# mfa2, Fimbrial anchor subunit Mfa2, Porphyromonas gingivalis

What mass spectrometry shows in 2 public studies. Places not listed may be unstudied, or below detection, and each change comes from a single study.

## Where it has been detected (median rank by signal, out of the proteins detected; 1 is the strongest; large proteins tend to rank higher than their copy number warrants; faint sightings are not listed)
  cultured cells [#400 of 1500 (1 study)]

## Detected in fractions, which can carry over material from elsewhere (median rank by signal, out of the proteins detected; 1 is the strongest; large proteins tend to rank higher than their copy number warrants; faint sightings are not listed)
  cultured cells, outer membrane vesicles [#38 of 750 (1 study)]

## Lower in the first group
  Porphyromonas gingivalis whole cells grown in enriched tryptic soy broth; bamH deletion vs wild type: 1.8x (n=3)